# AFDN, Afadin, adherens junction formation factor in Chlorocebus sabaeus [A0A0D9RHZ1]

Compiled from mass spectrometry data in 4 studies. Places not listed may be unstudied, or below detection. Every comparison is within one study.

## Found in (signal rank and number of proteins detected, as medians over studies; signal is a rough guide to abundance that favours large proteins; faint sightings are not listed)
  Vero E6 cells (Chlorocebus sabaeus with Severe acute respiratory syndrome coronavirus 2) [#1400 of 4400 (3 studies, 1300 to 3800)]
  COS-7 cells [#2100 of 7900 (1 study)]
  Vero E6 cells [#2400 of 5100 (2 studies, 690 to 4100)]